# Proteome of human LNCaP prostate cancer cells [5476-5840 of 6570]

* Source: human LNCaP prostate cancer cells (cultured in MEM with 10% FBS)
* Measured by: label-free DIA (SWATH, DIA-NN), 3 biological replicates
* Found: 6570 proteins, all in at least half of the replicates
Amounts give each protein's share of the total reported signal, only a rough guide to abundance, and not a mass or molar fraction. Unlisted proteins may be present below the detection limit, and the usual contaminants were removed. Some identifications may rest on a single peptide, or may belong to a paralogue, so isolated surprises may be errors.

* UPF3B Regulator of nonsense transcripts 3B: 11 ppm
* AP1S2 AP-1 complex subunit sigma-2: 11 ppm
* NOTCH1 Neurogenic locus notch homolog protein 1: 11 ppm
* KBTBD11 Kelch repeat and BTB domain-containing protein 11: 11 ppm
* C12orf57 Protein C10: 11 ppm
* DYRK1A Dual specificity tyrosine-phosphorylation-regulated kinase 1A: 11 ppm
* LRRC14 Leucine-rich repeat-containing protein 14: 11 ppm
* PACSIN1 Protein kinase C and casein kinase substrate in neurons protein 1: 11 ppm
* GPSM1 G-protein-signaling modulator 1: 11 ppm
* EPB41L4B Band 4.1-like protein 4B: 11 ppm
* RMI2 RecQ-mediated genome instability protein 2: 11 ppm
* AKAP10 A-kinase anchor protein 10, mitochondrial: 11 ppm
* PLA2G15 Lysosomal phospholipase A and acyltransferase: 11 ppm
* TTC17 Tetratricopeptide repeat protein 17: 11 ppm
* PACC1 Proton-activated chloride channel: 11 ppm
* MED25 Mediator of RNA polymerase II transcription subunit 25: 11 ppm
* CPSF4 Cleavage and polyadenylation specificity factor subunit 4: 11 ppm
* CHCHD6 MICOS complex subunit MIC25: 11 ppm
* ANGEL2 Protein angel homolog 2: 11 ppm
* MAST3 Microtubule-associated serine/threonine-protein kinase 3: 11 ppm
* PLEKHB1 Pleckstrin homology domain-containing family B member 1: 11 ppm
* PEX12 Peroxisome assembly protein 12: 11 ppm
* AFG1L AFG1-like ATPase: 11 ppm
* FNDC3B Fibronectin type III domain-containing protein 3B: 11 ppm
* PHC2 Polyhomeotic-like protein 2: 11 ppm
* ISG20 Interferon-stimulated gene 20 kDa protein: 11 ppm
* ADGRG6 Adhesion G-protein coupled receptor G6: 11 ppm
* DHX34 Probable ATP-dependent RNA helicase DHX34: 11 ppm
* NR2F2 COUP transcription factor 2: 10 ppm
* SERPINE2 Glia-derived nexin: 10 ppm
* KIF3B Kinesin-like protein KIF3B: 10 ppm
* RNF31 E3 ubiquitin-protein ligase RNF31: 10 ppm
* WBP4 WW domain-binding protein 4: 10 ppm
* TYW1 S-adenosyl-L-methionine-dependent tRNA 4-demethylwyosine synthase TYW1: 10 ppm
* STIM2 Stromal interaction molecule 2: 10 ppm
* MMACHC Cyanocobalamin reductase / alkylcobalamin dealkylase: 10 ppm
* FASTKD3 FAST kinase domain-containing protein 3, mitochondrial: 10 ppm
* ZC3HAV1L Zinc finger CCCH-type antiviral protein 1-like: 10 ppm
* KLC4 Kinesin light chain 4: 10 ppm
* KDM4B Lysine-specific demethylase 4B: 10 ppm
* BLOC1S6 Biogenesis of lysosome-related organelles complex 1 subunit 6: 10 ppm
* COMMD1 COMM domain-containing protein 1: 10 ppm
* STEEP1 STING ER exit protein: 10 ppm
* DCP2 m7GpppN-mRNA hydrolase: 10 ppm
* PDP2 [Pyruvate dehydrogenase [acetyl-transferring]]-phosphatase 2, mitochondrial: 10 ppm
* ATG5 Autophagy protein 5: 10 ppm
* DHX33 ATP-dependent RNA helicase DHX33: 10 ppm
* PPIL2 RING-type E3 ubiquitin-protein ligase PPIL2: 10 ppm
* SCML2 Sex comb on midleg-like protein 2: 10 ppm
* CGN Cingulin: 10 ppm
* DNAJC16 DnaJ homolog subfamily C member 16: 10 ppm
* MPDZ Multiple PDZ domain protein: 10 ppm
* DMXL2 DmX-like protein 2: 10 ppm
* ZNF687 Zinc finger protein 687: 10 ppm
* EPHB4 Ephrin type-B receptor 4: 10 ppm
* EIF4ENIF1 Eukaryotic translation initiation factor 4E transporter: 10 ppm
* ZNF148 Zinc finger protein 148: 10 ppm
* ADSS1 Adenylosuccinate synthetase isozyme 1: 10 ppm
* WIPF2 WAS/WASL-interacting protein family member 2: 10 ppm
* CLK3 Dual specificity protein kinase CLK3: 10 ppm
* MED12 Mediator of RNA polymerase II transcription subunit 12: 10 ppm
* CNOT6 CCR4-NOT transcription complex subunit 6: 10 ppm
* GMEB1 Glucocorticoid modulatory element-binding protein 1: 10 ppm
* ZWINT Outer kinetochore KNL1 complex subunit ZWINT: 10 ppm
* REL Proto-oncogene c-Rel: 10 ppm
* GALNT4 Polypeptide N-acetylgalactosaminyltransferase 4: 10 ppm
* EOLA1/EOLA2 Protein EOLA1: 10 ppm
* DGKA Diacylglycerol kinase alpha: 10 ppm
* ARR3 Arrestin-C: 10 ppm
* KAT8 Histone acetyltransferase KAT8: 10 ppm
* SLC17A5 Sialin: 10 ppm
* BID BH3-interacting domain death agonist: 10 ppm
* TK1 Thymidine kinase, cytosolic: 10 ppm
* SPAG1 Sperm-associated antigen 1: 10 ppm
* KLHL9 Kelch-like protein 9: 10 ppm
* CTTNBP2NL CTTNBP2 N-terminal-like protein: 10 ppm
* PEX6 Peroxisomal ATPase PEX6: 10 ppm
* RAD51C DNA repair protein RAD51 homolog 3: 10 ppm
* TBC1D22A TBC1 domain family member 22A: 10 ppm
* SH3D19 SH3 domain-containing protein 19: 10 ppm
* ZER1 Protein zer-1 homolog: 10 ppm
* LRRC8D Volume-regulated anion channel subunit LRRC8D: 10 ppm
* KDM8 Bifunctional peptidase and arginyl-hydroxylase JMJD5: 10 ppm
* SUCO SUN domain-containing ossification factor: 10 ppm
* ACTR5 Actin-related protein 5: 10 ppm
* UBL7 Ubiquitin-like protein 7: 10 ppm
* PLEKHA6 Pleckstrin homology domain-containing family A member 6: 10 ppm
* DCAF1 DDB1- and CUL4-associated factor 1: 10 ppm
* CCDC117 Coiled-coil domain-containing protein 117: 10 ppm
* CYB5R4 Cytochrome b5 reductase 4: 10 ppm
* SLC49A4 Solute carrier family 49 member 4: 10 ppm
* USP43 Ubiquitin carboxyl-terminal hydrolase 43: 10 ppm
* SPNS1 Protein spinster homolog 1: 10 ppm
* SIPA1L2 Signal-induced proliferation-associated 1-like protein 2: 10 ppm
* ARID4B AT-rich interactive domain-containing protein 4B: 10 ppm
* GGCX Vitamin K-dependent gamma-carboxylase: 10 ppm
* ZNF254 Zinc finger protein 254: 10 ppm
* OXR1 Oxidation resistance protein 1: 10 ppm
* CTDSP1 Carboxy-terminal domain RNA polymerase II polypeptide A small phosphatase 1: 10 ppm
* AAR2 Protein AAR2 homolog: 10 ppm
* FAM185A Protein FAM185A: 10 ppm
* SLC5A6 Sodium-dependent multivitamin transporter: 10 ppm
* HERPUD1 Homocysteine-responsive endoplasmic reticulum-resident ubiquitin-like domain member 1 protein: 10 ppm
* LDB1 LIM domain-binding protein 1: 9.9 ppm
* INPP5F Phosphatidylinositide phosphatase SAC2: 9.9 ppm
* PUS7L Pseudouridylate synthase PUS7L: 9.9 ppm
* KDELR1 ER lumen protein-retaining receptor 1: 9.9 ppm
* PIKFYVE 1-phosphatidylinositol 3-phosphate 5-kinase: 9.9 ppm
* SMARCAD1 SWI/SNF-related matrix-associated actin-dependent regulator of chromatin subfamily A containing DEAD/H box 1: 9.9 ppm
* SNX29 Sorting nexin-29: 9.9 ppm
* MAP2K5 Dual specificity mitogen-activated protein kinase kinase 5: 9.9 ppm
* FRA10AC1 Protein FRA10AC1: 9.9 ppm
* C9orf72 Guanine nucleotide exchange factor C9orf72: 9.9 ppm
* PRC1 Protein regulator of cytokinesis 1: 9.9 ppm
* HERC1 Probable E3 ubiquitin-protein ligase HERC1: 9.9 ppm
* MAP7D1 MAP7 domain-containing protein 1: 9.9 ppm
* GRB10 Growth factor receptor-bound protein 10: 9.9 ppm
* POLR3G DNA-directed RNA polymerase III subunit RPC7: 9.9 ppm
* PBLD Phenazine biosynthesis-like domain-containing protein: 9.9 ppm
* TRAPPC10 Trafficking protein particle complex subunit 10: 9.8 ppm
* TOR2A Torsin-2A: 9.8 ppm
* MTRFR Mitochondrial translation release factor in rescue: 9.8 ppm
* GAN Gigaxonin: 9.8 ppm
* OXNAD1 Oxidoreductase NAD-binding domain-containing protein 1: 9.8 ppm
* TMEM104 Transmembrane protein 104: 9.8 ppm
* KXD1 KxDL motif-containing protein 1: 9.8 ppm
* FHIP1A FHF complex subunit HOOK-interacting protein 1A: 9.8 ppm
* PLEKHA7 Pleckstrin homology domain-containing family A member 7: 9.8 ppm
* SNTB1 Beta-1-syntrophin: 9.8 ppm
* ATG2B Autophagy-related protein 2 homolog B: 9.8 ppm
* NSMCE2 E3 SUMO-protein ligase NSE2: 9.8 ppm
* TIMELESS Protein timeless homolog: 9.8 ppm
* ANAPC10 Anaphase-promoting complex subunit 10: 9.8 ppm
* TTC39B Tetratricopeptide repeat protein 39B: 9.7 ppm
* CCNC Cyclin-C: 9.7 ppm
* SNX15 Sorting nexin-15: 9.7 ppm
* USP33 Ubiquitin carboxyl-terminal hydrolase 33: 9.7 ppm
* LYRM2 LYR motif-containing protein 2: 9.7 ppm
* NADK NAD kinase: 9.7 ppm
* ZCCHC9 Zinc finger CCHC domain-containing protein 9: 9.7 ppm
* WWP2 NEDD4-like E3 ubiquitin-protein ligase WWP2: 9.7 ppm
* SUN1 SUN domain-containing protein 1: 9.7 ppm
* PATZ1 POZ-, AT hook-, and zinc finger-containing protein 1: 9.7 ppm
* TGOLN2 Trans-Golgi network integral membrane protein 2: 9.7 ppm
* PRMT9 Protein arginine N-methyltransferase 9: 9.7 ppm
* KIF4A Chromosome-associated kinesin KIF4A: 9.7 ppm
* USP30 Ubiquitin carboxyl-terminal hydrolase 30: 9.7 ppm
* CHD2 Chromodomain-helicase-DNA-binding protein 2: 9.7 ppm
* SLC29A3 Equilibrative nucleoside transporter 3: 9.7 ppm
* WDR41 WD repeat-containing protein 41: 9.7 ppm
* ACAA2 3-ketoacyl-CoA thiolase, mitochondrial: 9.7 ppm
* PLD2 Phospholipase D2: 9.7 ppm
* SPIRE1 Protein spire homolog 1: 9.7 ppm
* IFT70A Intraflagellar transport protein 70A: 9.7 ppm
* TARS3 Threonine--tRNA ligase 2, cytoplasmic: 9.7 ppm
* UBE2G2 Ubiquitin-conjugating enzyme E2 G2: 9.6 ppm
* SLC35B1 Solute carrier family 35 member B1: 9.6 ppm
* ARHGAP12 Rho GTPase-activating protein 12: 9.6 ppm
* TTC12 Tetratricopeptide repeat protein 12: 9.6 ppm
* SYNJ1 Synaptojanin-1: 9.6 ppm
* ANKS1A Ankyrin repeat and SAM domain-containing protein 1A: 9.6 ppm
* SLC39A10 Zinc transporter ZIP10: 9.6 ppm
* CPNE7 Copine-7: 9.6 ppm
* CALCOCO2 Calcium-binding and coiled-coil domain-containing protein 2: 9.6 ppm
* DDO D-aspartate oxidase: 9.5 ppm
* DHX57 Putative ATP-dependent RNA helicase DHX57: 9.5 ppm
* HERC2 E3 ubiquitin-protein ligase HERC2: 9.5 ppm
* FOXJ3 Forkhead box protein J3: 9.5 ppm
* ATG9A Autophagy-related protein 9A: 9.5 ppm
* RBM19 Probable RNA-binding protein 19: 9.5 ppm
* PCMTD1 Protein-L-isoaspartate O-methyltransferase domain-containing protein 1: 9.5 ppm
* POLI DNA polymerase iota: 9.5 ppm
* JMY Junction-mediating and -regulatory protein: 9.5 ppm
* MARCHF6 E3 ubiquitin-protein ligase MARCHF6: 9.5 ppm
* TAF5L TAF5-like RNA polymerase II p300/CBP-associated factor-associated factor 65 kDa subunit 5L: 9.5 ppm
* MMADHC Cobalamin trafficking protein CblD: 9.5 ppm
* ZNF768 Zinc finger protein 768: 9.5 ppm
* CASP4 Caspase-4: 9.5 ppm
* TBC1D20 TBC1 domain family member 20: 9.4 ppm
* IRF2BP2 Interferon regulatory factor 2-binding protein 2: 9.4 ppm
* LRRC8E Volume-regulated anion channel subunit LRRC8E: 9.4 ppm
* ORC3 Origin recognition complex subunit 3: 9.4 ppm
* C2CD2 C2 domain-containing protein 2: 9.4 ppm
* UPP1 Uridine phosphorylase 1: 9.4 ppm
* UBP1 Upstream-binding protein 1: 9.4 ppm
* POGK Pogo transposable element with KRAB domain: 9.4 ppm
* KIF1B Kinesin-like protein KIF1B: 9.4 ppm
* TRIM27 Zinc finger protein RFP: 9.4 ppm
* POLG2 DNA polymerase subunit gamma-2: 9.4 ppm
* PPP1R9B Neurabin-2: 9.4 ppm
* CPS1 Carbamoyl-phosphate synthase [ammonia], mitochondrial: 9.3 ppm
* CCDC126 Coiled-coil domain-containing protein 126: 9.3 ppm
* ARL15 ADP-ribosylation factor-like protein 15: 9.3 ppm
* KCTD21 BTB/POZ domain-containing protein KCTD21: 9.3 ppm
* FOXO3 Forkhead box protein O3: 9.3 ppm
* ZC3H18 Zinc finger CCCH domain-containing protein 18: 9.3 ppm
* MON1A Vacuolar fusion protein MON1 homolog A: 9.3 ppm
* HYCC1 Hyccin: 9.3 ppm
* TFAP2A Transcription factor AP-2-alpha: 9.3 ppm
* MAST4 Microtubule-associated serine/threonine-protein kinase 4: 9.3 ppm
* UBR2 E3 ubiquitin-protein ligase UBR2: 9.3 ppm
* BLTP3B Bridge-like lipid transfer protein family member 3B: 9.3 ppm
* RNF149 E3 ubiquitin-protein ligase RNF149: 9.2 ppm
* OTUD5 OTU domain-containing protein 5: 9.2 ppm
* MACROH2A2 Core histone macro-H2A.2: 9.2 ppm
* APOBEC3C DNA dC->dU-editing enzyme APOBEC-3C: 9.2 ppm
* GPR158 Metabotropic glycine receptor: 9.2 ppm
* ANKMY2 Ankyrin repeat and MYND domain-containing protein 2: 9.2 ppm
* AFF4 AF4/FMR2 family member 4: 9.2 ppm
* MAP3K4 Mitogen-activated protein kinase kinase kinase 4: 9.2 ppm
* SRCAP Helicase SRCAP: 9.2 ppm
* CAMSAP1 Calmodulin-regulated spectrin-associated protein 1: 9.2 ppm
* GPN3 GPN-loop GTPase 3: 9.2 ppm
* MSRA Mitochondrial peptide methionine sulfoxide reductase: 9.2 ppm
* ETNK1 Ethanolamine kinase 1: 9.2 ppm
* ZNF511 Zinc finger protein 511: 9.2 ppm
* CEP192 Centrosomal protein of 192 kDa: 9.2 ppm
* ABL1 Tyrosine-protein kinase ABL1: 9.1 ppm
* WDR35 WD repeat-containing protein 35: 9.1 ppm
* TTC21B Tetratricopeptide repeat protein 21B: 9.1 ppm
* CD82 CD82 antigen: 9.1 ppm
* KCTD3 BTB/POZ domain-containing protein KCTD3: 9.1 ppm
* FBXO21 F-box only protein 21: 9.1 ppm
* FAM117B Protein FAM117B: 9.1 ppm
* USP25 Ubiquitin carboxyl-terminal hydrolase 25: 9.1 ppm
* TRIM26 Tripartite motif-containing protein 26: 9.1 ppm
* INO80C INO80 complex subunit C: 9.1 ppm
* CTU2 Cytoplasmic tRNA 2-thiolation protein 2: 9.1 ppm
* ZFYVE19 Abscission/NoCut checkpoint regulator: 9 ppm
* SDF2 Stromal cell-derived factor 2: 9 ppm
* NCAPH2 Condensin-2 complex subunit H2: 9 ppm
* NPRL3 GATOR1 complex protein NPRL3: 9 ppm
* ARHGAP21 Rho GTPase-activating protein 21: 9 ppm
* C1orf50 Uncharacterized protein C1orf50: 9 ppm
* PARVB Beta-parvin: 9 ppm
* MAGEC1 Melanoma-associated antigen C1: 9 ppm
* LYSMD3 LysM and putative peptidoglycan-binding domain-containing protein 3: 9 ppm
* TRIM32 E3 ubiquitin-protein ligase TRIM32: 9 ppm
* APOBEC3G DNA dC->dU-editing enzyme APOBEC-3G: 9 ppm
* SCAI Protein SCAI: 9 ppm
* GPATCH11 G patch domain-containing protein 11: 9 ppm
* KIFAP3 Kinesin-associated protein 3: 9 ppm
* CPEB4 Cytoplasmic polyadenylation element-binding protein 4: 9 ppm
* LRRC8A Volume-regulated anion channel subunit LRRC8A: 9 ppm
* ACSL4 Long-chain-fatty-acid--CoA ligase 4: 9 ppm
* GSE1 Genetic suppressor element 1: 9 ppm
* SIDT2 SID1 transmembrane family member 2: 9 ppm
* WAC WW domain-containing adapter protein with coiled-coil: 8.9 ppm
* TUFT1 Tuftelin: 8.9 ppm
* BACC1 BPTF-associated chromatin complex component 1: 8.9 ppm
* GPATCH1 G patch domain-containing protein 1: 8.9 ppm
* RNF169 E3 ubiquitin-protein ligase RNF169: 8.9 ppm
* CLCN2 Chloride channel protein 2: 8.9 ppm
* MAU2 MAU2 chromatid cohesion factor homolog: 8.9 ppm
* P3H4 Endoplasmic reticulum protein SC65: 8.8 ppm
* ROBO1 Roundabout homolog 1: 8.8 ppm
* TAF9B Transcription initiation factor TFIID subunit 9B: 8.8 ppm
* UIMC1 BRCA1-A complex subunit RAP80: 8.8 ppm
* TTPAL Alpha-tocopherol transfer protein-like: 8.8 ppm
* KDELR3 ER lumen protein-retaining receptor 3: 8.8 ppm
* NAPB Beta-soluble NSF attachment protein: 8.8 ppm
* CMTM4 CKLF-like MARVEL transmembrane domain-containing protein 4: 8.8 ppm
* USP9Y Ubiquitin carboxyl-terminal hydrolase 9Y: 8.8 ppm
* IQGAP3 Ras GTPase-activating-like protein IQGAP3: 8.8 ppm
* CAMLG Guided entry of tail-anchored proteins factor CAMLG: 8.8 ppm
* APLP2 Amyloid beta precursor like protein 2: 8.8 ppm
* TUBGCP5 Gamma-tubulin complex component 5: 8.8 ppm
* PHF3 PHD finger protein 3: 8.8 ppm
* SKP2 S-phase kinase-associated protein 2: 8.8 ppm
* AIG1 Androgen-induced gene 1 protein: 8.7 ppm
* NCK2 Cytoplasmic protein NCK2: 8.7 ppm
* SNX18 Sorting nexin-18: 8.7 ppm
* AP4S1 AP-4 complex subunit sigma-1: 8.7 ppm
* CAMKK1 Calcium/calmodulin-dependent protein kinase kinase 1: 8.7 ppm
* RNGTT mRNA-capping enzyme: 8.7 ppm
* RREB1 Ras-responsive element-binding protein 1: 8.7 ppm
* SERINC1 Serine incorporator 1: 8.7 ppm
* NSMAF Protein FAN: 8.7 ppm
* POGLUT2 Protein O-glucosyltransferase 2: 8.7 ppm
* MFSD10 Major facilitator superfamily domain-containing protein 10: 8.7 ppm
* TARBP2 RISC-loading complex subunit TARBP2: 8.7 ppm
* DOCK9 Dedicator of cytokinesis protein 9: 8.7 ppm
* GRAMD1A Protein Aster-A: 8.7 ppm
* EPG5 Ectopic P granules protein 5 homolog: 8.7 ppm
* FAM111A Serine protease FAM111A: 8.7 ppm
* ECT2 Protein ECT2: 8.7 ppm
* CIR1 Corepressor interacting with RBPJ 1: 8.7 ppm
* TTF2 Transcription termination factor 2: 8.6 ppm
* MPZL2 Myelin protein zero-like protein 2: 8.6 ppm
* PUSL1 tRNA pseudouridine synthase-like 1: 8.6 ppm
* DIAPH3 Protein diaphanous homolog 3: 8.6 ppm
* SNF8 Vacuolar-sorting protein SNF8: 8.6 ppm
* EXT2 Exostosin-2: 8.6 ppm
* CHKA Choline kinase alpha: 8.6 ppm
* STK11IP Serine/threonine-protein kinase 11-interacting protein: 8.6 ppm
* METTL8 tRNA N(3)-cytidine methyltransferase METTL8, mitochondrial: 8.6 ppm
* AGFG2 Arf-GAP domain and FG repeat-containing protein 2: 8.6 ppm
* FEM1B Protein fem-1 homolog B: 8.6 ppm
* TNRC6A Trinucleotide repeat-containing gene 6A protein: 8.6 ppm
* TRIM5 Tripartite motif-containing protein 5: 8.6 ppm
* LIN54 Protein lin-54 homolog: 8.6 ppm
* LIPT2 Octanoyl-[acyl-carrier-protein]:protein N-octanoyltransferase LIPT2, mitochondrial: 8.6 ppm
* CDC45 Cell division control protein 45 homolog: 8.6 ppm
* MAGI1 Membrane-associated guanylate kinase, WW and PDZ domain-containing protein 1: 8.6 ppm
* PIGM GPI alpha-1,4-mannosyltransferase I, catalytic subunit: 8.6 ppm
* RNF170 E3 ubiquitin-protein ligase RNF170: 8.5 ppm
* POLE DNA polymerase epsilon catalytic subunit A: 8.5 ppm
* YIPF2 Protein YIPF2: 8.5 ppm
* BCR Breakpoint cluster region protein: 8.5 ppm
* THAP11 THAP domain-containing protein 11: 8.5 ppm
* TAF4 Transcription initiation factor TFIID subunit 4: 8.5 ppm
* PET100 Protein PET100 homolog, mitochondrial: 8.5 ppm
* TSC22D1 TSC22 domain family protein 1: 8.5 ppm
* LIN9 Protein lin-9 homolog: 8.5 ppm
* RXYLT1 Ribitol-5-phosphate xylosyltransferase 1: 8.5 ppm
* LPIN2 Phosphatidate phosphatase LPIN2: 8.5 ppm
* MEN1 Menin: 8.5 ppm
* INPP5K Inositol polyphosphate 5-phosphatase K: 8.5 ppm
* XYLT2 Xylosyltransferase 2: 8.5 ppm
* SPPL2B Signal peptide peptidase-like 2B: 8.5 ppm
* NUCKS1 Nuclear ubiquitous casein and cyclin-dependent kinase substrate 1: 8.5 ppm
* RIPK2 Receptor-interacting serine/threonine-protein kinase 2: 8.5 ppm
* MT-ATP8 ATP synthase F(0) complex subunit 8: 8.5 ppm
* C1GALT1 Glycoprotein-N-acetylgalactosamine 3-beta-galactosyltransferase 1: 8.4 ppm
* SPG11 Spatacsin: 8.4 ppm
* FLNC Filamin-C: 8.4 ppm
* ACTR8 Actin-related protein 8: 8.4 ppm
* BBS2 BBSome complex member BBS2: 8.4 ppm
* FAT1 Protocadherin Fat 1: 8.4 ppm
* TRNAU1AP tRNA selenocysteine 1-associated protein 1: 8.4 ppm
* MISP Mitotic interactor and substrate of PLK1: 8.4 ppm
* FBXL20 F-box/LRR-repeat protein 20: 8.4 ppm
* DROSHA Ribonuclease 3: 8.4 ppm
* PDZD8 PDZ domain-containing protein 8: 8.4 ppm
* DSC2 Desmocollin-2: 8.4 ppm
* SPTY2D1 Protein SPT2 homolog: 8.4 ppm
* MRFAP1 MORF4 family-associated protein 1: 8.4 ppm
* SMAD5 Mothers against decapentaplegic homolog 5: 8.4 ppm
* TRIO Triple functional domain protein: 8.4 ppm
* FGD4 FYVE, RhoGEF and PH domain-containing protein 4: 8.4 ppm
* CTNNAL1 Alpha-catulin: 8.4 ppm
* MADD MAP kinase-activating death domain protein: 8.3 ppm
* NAA38 N-alpha-acetyltransferase 38, NatC auxiliary subunit: 8.3 ppm
* ANLN Anillin: 8.3 ppm
* NUP42 Nucleoporin NUP42: 8.3 ppm
* FAM234A Protein FAM234A: 8.3 ppm
* RNF185 E3 ubiquitin-protein ligase RNF185: 8.3 ppm
* ANKRD40 Ankyrin repeat domain-containing protein 40: 8.3 ppm
* DLG5 Disks large homolog 5: 8.3 ppm
* SCD5 Stearoyl-CoA desaturase 5: 8.3 ppm
* FAM107B Protein FAM107B: 8.3 ppm
* KATNAL1 Katanin p60 ATPase-containing subunit A-like 1: 8.3 ppm
* CCT6B T-complex protein 1 subunit zeta-2: 8.3 ppm
* KCTD5 BTB/POZ domain-containing protein KCTD5: 8.3 ppm
* SMPD2 Sphingomyelin phosphodiesterase 2: 8.3 ppm
* SERINC3 Serine incorporator 3: 8.3 ppm
* MIS12 Protein MIS12 homolog: 8.3 ppm
* ARHGEF18 Rho guanine nucleotide exchange factor 18: 8.3 ppm
* PPP1R2 Protein phosphatase inhibitor 2: 8.3 ppm
* MYL1/MYL3 Myosin light chain 1/3, skeletal muscle isoform: 8.3 ppm
* ARID5B AT-rich interactive domain-containing protein 5B: 8.3 ppm
* C6orf132 Uncharacterized protein C6orf132: 8.3 ppm
* TRIM4 E3 ubiquitin-protein ligase TRIM4: 8.3 ppm
* TCEA3 Transcription elongation factor A protein 3: 8.2 ppm
* RCCD1 RCC1 domain-containing protein 1: 8.2 ppm